## Mus musculus Supt7l (STAGA complex 65 subunit gamma) [Q9CZV5]

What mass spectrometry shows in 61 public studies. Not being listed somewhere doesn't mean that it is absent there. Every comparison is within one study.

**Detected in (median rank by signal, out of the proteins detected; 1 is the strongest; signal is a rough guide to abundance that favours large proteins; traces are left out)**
bone marrow inflammatory monocytes: rank 1600 of 6700 (1 study)
colon: rank 2400 of 7500 (1 study)
BMA3.1A7 cells: rank 2700 of 5500 (1 study)
immortalized bone marrow-derived macrophages: rank 3400 of 6300 (1 study)
forebrain excitatory neurons: rank 2900 of 4700 (1 study)
intestinal crypts: rank 2800 of 4100 (1 study)
Th2 cells: rank 3900 of 7200 (1 study)
retina: rank 3600 of 6100 (2 studies, 3000 to 4300)
Th17 cells: rank 3700 of 6000 (1 study)
retinal progenitor cells: rank 3300 of 4700 (1 study)
Hepa 1-6 cells: rank 4200 of 7800 (1 study)
Neuro-2a cells: rank 4100 of 7200 (2 studies, 3800 to 4400)
CD8+ T cells: rank 4000 of 6700 (6 studies, 2200 to 4700)
embryonic stem cells: rank 4100 of 6800 (4 studies, 3800 to 4600)
embryonic fibroblasts: rank 4700 of 8200 (3 studies, 2600 to 5600)
LM3 cells: rank 3900 of 5800 (1 study)
γδT17 cells: rank 4100 of 6100 (1 study)
hepatoma cells: rank 4900 of 8600 (1 study)
activated B cells: rank 4700 of 7800 (2 studies, 4400 to 5000)
J774A.1 cells: rank 4100 of 5900 (1 study)
CGR8 cells: rank 4200 of 6000 (1 study)
CD4+ T cells: rank 4700 of 7400 (3 studies, 3500 to 4900)
NIH-3T3 cells: rank 4500 of 6800 (1 study)
IMG microglial cells: rank 4900 of 8100 (1 study)
MutuDC cells: rank 4400 of 6400 (1 study)
T cells: rank 4600 of 6800 (2 studies, 4100 to 5000)
spermatogonia: rank 4800 of 7300 (1 study)
hippocampus: rank 5200 of 8400 (1 study)
lymph node T cells: rank 4800 of 7000 (1 study)
posterior presomitic mesoderm: rank 4900 of 7400 (1 study)
ovary: rank 5100 of 7900 (1 study)
visceral adipose tissue: rank 5500 of 8700 (1 study)
spinal cord stem cell cultures: rank 5200 of 7700 (1 study)
primary neurons: rank 5800 of 9200 (1 study)
somites: rank 5200 of 7500 (1 study)
blood progenitor cells: rank 5700 of 8300 (1 study)
spleen: rank 5700 of 8200 (2 studies, 5600 to 5800)
testis: rank 6300 of 9600 (2 studies, 5800 to 6700)

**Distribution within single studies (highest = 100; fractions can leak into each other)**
fractions of neural stem cells: nucleus 100, whole 47, cytosol 43

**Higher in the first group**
activated vs naive, in primary B cells from mouse lymph nodes: 2.2× (n=3)
Ndufs4 knockout vs non-targeting control, in allograft tumors of mouse melanoma cells grown in C57BL/6 mice: 1.5× (n=4)

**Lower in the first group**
4 weeks vs 1 week of age, in brain of C57BL/6J mice: 1.7× (n=9)
day 3 vs day 0 of reprogramming, wild-type, in mouse embryonic fibroblasts and early iPSC colonies during reprogramming with Yamanaka factors: 3.6× (n=3)
4 weeks vs 1 week of age, in kidney of C57BL/6J mice: 1.7× (n=10)
ethanol vs untreated, in wild-type cells, in mouse kidney medullary (KM) cells: quantified only in WT untreated (n=3)
Slc6a6 (TauT) knockout vs wild type, in Lin-negative leukemia stem cells sorted from spleens of leukemic mice: 1.5× (n=5)
fluvastatin pre-treatment vs none, both LPS + IL-4 in normal medium, in splenic B cells from adult C57BL/6J mice: 2× (n=4)

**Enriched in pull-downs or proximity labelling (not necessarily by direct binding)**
MECP2 BioID pull-down vs luciferase BioID control, in BioID streptavidin pull-downs from cultured mouse cortical neurons: 2.6× (n=3)

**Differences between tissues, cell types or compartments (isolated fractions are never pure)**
nucleus vs whole cell input, in mouse neural stem cells: 2.1× higher (n=4)
nucleus vs cytosol, in mouse neural stem cells: 2.3× higher (n=4)

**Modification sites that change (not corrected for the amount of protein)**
S106 phosphorylation (Q9CZV5): MEK inhibitor vs DMSO, in mouse Ba/F3 pro-B cells expressing JAK2 V617F: 1.7× higher (n=4)
S321 and/or S332 phosphorylation (Q9CZV5): 450 mOsm/l medium vs 350 mOsm/l control, both at 37 °C, in quiescent primary lung fibroblasts from mice, grown to confluence in culture: 1.3× lower (n=2)